# GCDH – Glutaryl-CoA dehydrogenase in Oryctolagus cuniculus

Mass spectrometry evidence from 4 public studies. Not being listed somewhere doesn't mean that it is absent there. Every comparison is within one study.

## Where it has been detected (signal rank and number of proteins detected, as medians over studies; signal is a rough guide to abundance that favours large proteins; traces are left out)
* liver (Oryctolagus cuniculus with Rabbit haemorrhagic disease virus)	#190 of 1200 (1 study)
* liver	#240 of 800 (3 studies, 160 to 260)
* heart left ventricle	#1200 of 4300 (1 study)